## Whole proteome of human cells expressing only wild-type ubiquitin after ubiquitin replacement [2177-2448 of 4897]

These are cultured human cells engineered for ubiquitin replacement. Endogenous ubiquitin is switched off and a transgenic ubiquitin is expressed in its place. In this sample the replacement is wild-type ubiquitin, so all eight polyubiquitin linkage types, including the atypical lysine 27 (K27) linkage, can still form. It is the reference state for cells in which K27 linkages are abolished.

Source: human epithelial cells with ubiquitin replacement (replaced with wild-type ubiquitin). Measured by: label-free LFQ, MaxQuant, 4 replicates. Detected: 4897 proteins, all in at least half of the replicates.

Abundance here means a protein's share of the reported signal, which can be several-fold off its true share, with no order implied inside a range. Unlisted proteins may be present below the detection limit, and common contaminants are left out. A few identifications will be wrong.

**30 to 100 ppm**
- AARSD1 (Alanyl-tRNA editing protein Aarsd1)
- ABCB7 (Iron-sulfur clusters transporter ABCB7, mitochondrial)
- ABT1 (Activator of basal transcription 1)
- ACBD3 (Golgi resident protein GCP60)
- AIP (AH receptor-interacting protein)
- AKAP1 (A-kinase anchor protein 1, mitochondrial)
- AKAP8L (A-kinase anchor protein 8-like)
- ANAPC2 (Anaphase-promoting complex subunit 2)
- APOBEC3B/APOBEC3A (DNA dC->dU-editing enzyme APOBEC-3B)
- ARHGEF1 (Rho guanine nucleotide exchange factor 1)
- ARHGEF2 (Rho guanine nucleotide exchange factor 2)
- ATP2B1 (Plasma membrane calcium-transporting ATPase 1)
- ATP6V0D1 (V-type proton ATPase subunit d 1)
- ATP6V1C1 (V-type proton ATPase subunit C 1)
- ATXN2 (Ataxin-2)
- AURKA (Aurora kinase A)
- BAZ2A (Bromodomain adjacent to zinc finger domain protein 2A)
- BCAT2 (Branched-chain-amino-acid aminotransferase, mitochondrial)
- BUD23 (18S rRNA (guanine-N(7))-methyltransferase)
- C11orf98 (Uncharacterized protein C11orf98)
- C9orf78 (Splicing factor C9orf78)
- CBFB (Core-binding factor subunit beta)
- CD2BP2 (CD2 antigen cytoplasmic tail-binding protein 2)
- CDC42EP1 (Cdc42 effector protein 1)
- CDK5RAP1 (Mitochondrial tRNA methylthiotransferase CDK5RAP1)
- CGN (Cingulin)
- CHMP4B (Charged multivesicular body protein 4b)
- CIAO1 (Probable cytosolic iron-sulfur protein assembly protein CIAO1)
- CLASP2 (CLIP-associating protein 2)
- CLCC1 (Chloride channel CLIC-like protein 1)
- CLPP (ATP-dependent Clp protease proteolytic subunit, mitochondrial)
- CNBP (CCHC-type zinc finger nucleic acid binding protein)
- COL17A1 (Collagen alpha-1(XVII) chain)
- CRKL (Crk-like protein)
- CSNK1E (Casein kinase I isoform epsilon)
- CT45A2/CT45A9/CT45A8/… (Cancer/testis antigen family 45 member A2)
- CTBP1 (C-terminal-binding protein 1)
- CTDP1 (RNA polymerase II subunit A C-terminal domain phosphatase)
- CTR9 (RNA polymerase-associated protein CTR9 homolog)
- CUTA (Protein CutA)
- DCTPP1 (dCTP pyrophosphatase 1)
- DDX41 (Probable ATP-dependent RNA helicase DDX41)
- DDX55 (ATP-dependent RNA helicase DDX55)
- DHODH (Dihydroorotate dehydrogenase (quinone), mitochondrial)
- DHX33 (ATP-dependent RNA helicase DHX33)
- DNAAF5 (Dynein axonemal assembly factor 5)
- DNAJB6 (DnaJ homolog subfamily B member 6)
- DNAJC13 (DnaJ homolog subfamily C member 13)
- DNAJC17 (DnaJ homolog subfamily C member 17)
- DPM3 (Dolichol-phosphate mannosyltransferase subunit 3)
- DRAP1 (Dr1-associated corepressor)
- DUSP3 (Dual specificity protein phosphatase 3)
- ECHDC1 (Ethylmalonyl-CoA decarboxylase)
- EDC3 (Enhancer of mRNA-decapping protein 3)
- EED (Polycomb protein EED)
- EIF2B5 (Translation initiation factor eIF2B subunit epsilon)
- EMC8 (ER membrane protein complex subunit 8)
- ETHE1 (Persulfide dioxygenase ETHE1, mitochondrial)
- EXOC4 (Exocyst complex component 4)
- EXOC7 (Exocyst complex component 7)
- EXOSC1 (Exosome complex component CSL4)
- EXOSC3 (Exosome complex component RRP40)
- FANCI (Fanconi anemia group I protein)
- FERMT2 (Fermitin family homolog 2)
- FHOD1 (FH1/FH2 domain-containing protein 1)
- FKBP8 (Peptidyl-prolyl cis-trans isomerase FKBP8)
- GADD45GIP1 (Large ribosomal subunit protein mL64)
- GATAD2A (Transcriptional repressor p66-alpha)
- GCFC2 (Intron Large complex component GCFC2)
- GHITM (Growth hormone-inducible transmembrane protein)
- GIPC1 (PDZ domain-containing protein GIPC1)
- GLRX5 (Glutaredoxin-related protein 5, mitochondrial)
- GNAO1 (Guanine nucleotide-binding protein G(o) subunit alpha)
- GNL3L (Guanine nucleotide-binding protein-like 3-like protein)
- GNPDA1 (Glucosamine-6-phosphate deaminase 1)
- GNPNAT1 (Glucosamine 6-phosphate N-acetyltransferase)
- GOLGA2 (Golgin subfamily A member 2)
- GOSR2 (Golgi SNAP receptor complex member 2)
- GPC1 (Glypican-1)
- GSN (Gelsolin)
- GTF3C2 (General transcription factor 3C polypeptide 2)
- GTPBP10 (GTP-binding protein 10)
- HIBADH (3-hydroxyisobutyrate dehydrogenase, mitochondrial)
- HSBP1 (Heat shock factor-binding protein 1)
- HSPBP1 (Hsp70-binding protein 1)
- HTATSF1 (17S U2 SnRNP complex component HTATSF1)
- HTRA2 (Serine protease HTRA2, mitochondrial)
- HYPK (Huntingtin-interacting protein K)
- IDE (Insulin-degrading enzyme)
- ILKAP (Integrin-linked kinase-associated serine/threonine phosphatase 2C)
- INTS1 (Integrator complex subunit 1)
- ISY1 (Pre-mRNA-splicing factor ISY1 homolog)
- JMJD6 (Bifunctional arginine demethylase and lysyl-hydroxylase JMJD6)
- KAT7 (Histone acetyltransferase KAT7)
- KDM5A (Lysine-specific demethylase 5A)
- KIF20A (Kinesin-like protein KIF20A)
- KIFC1 (Kinesin-like protein KIFC1)
- KLC1 (Kinesin light chain 1)
- LARP7 (La-related protein 7)
- LCLAT1 (Lysocardiolipin acyltransferase 1)
- LIN7C (Protein lin-7 homolog C)
- LLPH (Protein LLP homolog)
- LRRC20 (Leucine-rich repeat-containing protein 20)
- LSM2 (U6 snRNA-associated Sm-like protein LSm2)
- LSM6 (U6 snRNA-associated Sm-like protein LSm6)
- LYPLA2 (Acyl-protein thioesterase 2)
- LYRM7 (Complex III assembly factor LYRM7)
- MACROH2A2 (Core histone macro-H2A.2)
- MARCKSL1 (MARCKS-related protein)
- MAVS (Mitochondrial antiviral-signaling protein)
- MED15 (Mediator of RNA polymerase II transcription subunit 15)
- MGST3 (Glutathione S-transferase 3, mitochondrial)
- MORF4L2 (Mortality factor 4-like protein 2)
- MPHOSPH6 (M-phase phosphoprotein 6)
- MRPL10 (Large ribosomal subunit protein uL10m)
- MRPL14 (Large ribosomal subunit protein uL14m)
- MRPL2 (Large ribosomal subunit protein uL2m)
- MRPL20 (Large ribosomal subunit protein bL20m)
- MRPL22 (Large ribosomal subunit protein uL22m)
- MRPL23 (Large ribosomal subunit protein uL23m)
- MRPL46 (Large ribosomal subunit protein mL46)
- MRPL48 (Large ribosomal subunit protein mL48)
- MRPS15 (Small ribosomal subunit protein uS15m)
- MRPS17 (Small ribosomal subunit protein uS17m)
- MYEF2 (Myelin expression factor 2)
- MYH14 (Myosin-14)
- MYL3/MYL1 (Myosin light chain 3)
- MYO18A (Unconventional myosin-XVIIIa)
- NAA25 (N-alpha-acetyltransferase 25, NatB auxiliary subunit)
- NAA35 (N-alpha-acetyltransferase 35, NatC auxiliary subunit)
- NAPG (Gamma-soluble NSF attachment protein)
- NBN (Nibrin)
- NDC80 (Kinetochore protein NDC80 homolog)
- NDRG1 (Protein NDRG1)
- NDUFA12 (NADH dehydrogenase [ubiquinone] 1 alpha subcomplex subunit 12)
- NDUFAF1 (Complex I intermediate-associated protein 30, mitochondrial)
- NDUFAF4 (NADH dehydrogenase [ubiquinone] 1 alpha subcomplex assembly factor 4)
- NDUFC2 (NADH dehydrogenase [ubiquinone] 1 subunit C2)
- NDUFS4 (NADH dehydrogenase [ubiquinone] iron-sulfur protein 4, mitochondrial)
- NDUFS6 (NADH dehydrogenase [ubiquinone] iron-sulfur protein 6, mitochondrial)
- NOP53 (Ribosome biogenesis protein NOP53)
- NRDC (Nardilysin)
- NSA2 (Ribosome biogenesis protein NSA2 homolog)
- NSUN4 (5-cytosine rRNA methyltransferase NSUN4)
- NT5C3A (Cytosolic 5'-nucleotidase 3A)
- NUDT1 (Oxidized purine nucleoside triphosphate hydrolase)
- NUDT9 (ADP-ribose pyrophosphatase, mitochondrial)
- NUP58 (Nucleoporin p58/p45)
- NUP88 (Nuclear pore complex protein Nup88)
- NUSAP1 (Nucleolar and spindle-associated protein 1)
- ORC2 (Origin recognition complex subunit 2)
- ORC3 (Origin recognition complex subunit 3)
- P3H3 (Prolyl 3-hydroxylase 3)
- PAF1 (RNA polymerase II-associated factor 1 homolog)
- PAGE2/PAGE2B (P antigen family member 2)
- PALS2 (Protein PALS2)
- PARD3 (Partitioning defective 3 homolog)
- PARVA (Alpha-parvin)
- PBRM1 (Protein polybromo-1)
- PC (Pyruvate carboxylase, mitochondrial)
- PCBD1 (Pterin-4-alpha-carbinolamine dehydratase)
- PDLIM5 (PDZ and LIM domain protein 5)
- PDPR (Pyruvate dehydrogenase phosphatase regulatory subunit, mitochondrial)
- PEF1 (Peflin)
- PFDN1 (Prefoldin subunit 1)
- PFDN4 (Prefoldin subunit 4)
- PIN1 (Peptidyl-prolyl cis-trans isomerase NIMA-interacting 1)
- PISD (Phosphatidylserine decarboxylase proenzyme, mitochondrial)
- PITRM1 (Presequence protease, mitochondrial)
- PKP2 (Plakophilin-2)
- POLD2 (DNA polymerase delta subunit 2)
- POLR1G (DNA-directed RNA polymerase I subunit RPA34)
- PPIL1 (Peptidyl-prolyl cis-trans isomerase-like 1)
- PPP1R18 (Phostensin)
- PPP1R2/PPP1R2B (Protein phosphatase inhibitor 2)
- PPP4R2 (Serine/threonine-protein phosphatase 4 regulatory subunit 2)
- PRC1 (Protein regulator of cytokinesis 1)
- PREB (Guanine nucleotide-exchange factor SEC12)
- PREP (Prolyl endopeptidase)
- PRKAR1A (cAMP-dependent protein kinase type I-alpha regulatory subunit)
- PRNP (Major prion protein)
- PRR11 (Proline-rich protein 11)
- PRRC2A (Protein PRRC2A)
- PSMD10 (26S proteasome non-ATPase regulatory subunit 10)
- PSMD9 (26S proteasome non-ATPase regulatory subunit 9)
- PTK2 (Focal adhesion kinase 1)
- PTPN11 (Tyrosine-protein phosphatase non-receptor type 11)
- PURA (Transcriptional activator protein Pur-alpha)
- PUS7 (Pseudouridylate synthase 7 homolog)
- QRICH1 (Transcriptional regulator QRICH1)
- RAB34 (Ras-related protein Rab-34)
- RAB3GAP2 (Rab3 GTPase-activating protein non-catalytic subunit)
- RAB5B (Ras-related protein Rab-5B)
- RANBP3 (Ran-binding protein 3)
- RER1 (Protein RER1)
- RFTN1 (Raftlin)
- RHEB (GTP-binding protein Rheb)
- RHOT2 (Mitochondrial Rho GTPase 2)
- RNF40 (E3 ubiquitin-protein ligase BRE1B)
- S100A6 (Protein S100-A6)
- SCCPDH (Saccharopine dehydrogenase-like oxidoreductase)
- SEC16A (Protein transport protein Sec16A)
- SENP3 (Sentrin-specific protease 3)
- SLC25A22/SLC25A18 (Mitochondrial glutamate carrier 1)
- SLC30A1 (Proton-coupled zinc antiporter SLC30A1)
- SLC35A4 (SLC35A4 upstream open reading frame protein)
- SPAG5 (Sperm-associated antigen 5)
- SPTLC2 (Serine palmitoyltransferase 2)
- SSR3 (Translocon-associated protein subunit gamma)
- STAMBP (STAM-binding protein)
- STRN3 (Striatin-3)
- STUB1 (E3 ubiquitin-protein ligase CHIP)
- STX7 (Syntaxin-7)
- STXBP1 (Syntaxin-binding protein 1)
- SUMF2 (Inactive C-alpha-formylglycine-generating enzyme 2)
- SWAP70 (Switch-associated protein 70)
- SYNE2 (Nesprin-2)
- SYNGR2 (Synaptogyrin-2)
- SYNPO (Synaptopodin)
- THOC6 (THO complex subunit 6)
- THUMPD1 (THUMP domain-containing protein 1)
- TIGAR (Fructose-2,6-bisphosphatase TIGAR)
- TIMM8B (Mitochondrial import inner membrane translocase subunit Tim8 B)
- TLK2 (Serine/threonine-protein kinase tousled-like 2)
- TRAM1 (Translocating chain-associated membrane protein 1)
- TRMT1 (tRNA (guanine(26)-N(2))-dimethyltransferase)
- TRRAP (Transformation/transcription domain-associated protein)
- TSG101 (Tumor susceptibility gene 101 protein)
- TSPO (Translocator protein)
- TTC1 (Tetratricopeptide repeat protein 1)
- TUSC3 (Dolichyl-diphosphooligosaccharide--protein glycosyltransferase subunit TUSC3)
- TXNDC17 (Thioredoxin domain-containing protein 17)
- UCK2 (Uridine-cytidine kinase 2)
- UNC13D (Protein unc-13 homolog D)
- UPP1 (Uridine phosphorylase 1)
- USP9X (Ubiquitin carboxyl-terminal hydrolase 9X)
- VAMP8 (Vesicle-associated membrane protein 8)
- VPS33A (Vacuolar protein sorting-associated protein 33A)
- WTAP (Pre-mRNA-splicing regulator WTAP)
- XPNPEP1 (Xaa-Pro aminopeptidase 1)
- XRCC1 (DNA repair protein XRCC1)
- YTHDF1 (YTH domain-containing family protein 1)
- ZMYM3 (Zinc finger MYM-type protein 3)

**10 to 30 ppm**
- ACP1 (Low molecular weight phosphotyrosine protein phosphatase)
- BPTF (Nucleosome-remodeling factor subunit BPTF)
- CAST (Calpastatin)
- CDKN2AIP (CDKN2A-interacting protein)
- COA3 (Cytochrome c oxidase assembly factor 3 homolog, mitochondrial)
- DCXR (L-xylulose reductase)
- DHRS4/DHRS4L1/DHRS4L2 (Dehydrogenase/reductase SDR family member 4)
- ECH1 (Delta(3,5)-Delta(2,4)-dienoyl-CoA isomerase, mitochondrial)
- ETV6 (Transcription factor ETV6)
- LEO1 (RNA polymerase-associated protein LEO1)
- LMO7 (LIM domain only protein 7)
- LRRC47 (Leucine-rich repeat-containing protein 47)
- LSM3 (U6 snRNA-associated Sm-like protein LSm3)
- MAP2K1 (Dual specificity mitogen-activated protein kinase kinase 1)
- MAP7D1 (MAP7 domain-containing protein 1)
- MGME1 (Mitochondrial genome maintenance exonuclease 1)
- MRPL21 (Large ribosomal subunit protein bL21m)
- NDUFB4 (NADH dehydrogenase [ubiquinone] 1 beta subcomplex subunit 4)
- NT5C2 (Cytosolic purine 5'-nucleotidase)
- PHAX (Phosphorylated adapter RNA export protein)
- RBM5 (RNA-binding protein 5)
- RPP40 (Ribonuclease P protein subunit p40)
- SH3GLB1 (Endophilin-B1)
- SLFN5 (Schlafen family member 5)
- SNIP1 (Smad nuclear-interacting protein 1)
- SRPK1 (SRSF protein kinase 1)
- SUN1 (SUN domain-containing protein 1)
- TIMM23/TIMM23B (Mitochondrial import inner membrane translocase subunit Tim23)
- WDR48 (WD repeat-containing protein 48)